# tuf – translation elongation factor Tu in Azotobacter vinelandii

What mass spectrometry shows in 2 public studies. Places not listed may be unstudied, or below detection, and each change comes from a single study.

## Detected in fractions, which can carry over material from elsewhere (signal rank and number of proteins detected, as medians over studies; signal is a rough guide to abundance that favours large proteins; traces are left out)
* cultured cells, cytoplasm  no. 3 of 750 (1 study)
* cultured cells, outer membrane  no. 8 of 430 (1 study)
* cultured cells, partially purified extract  no. 160 of 1300 (1 study)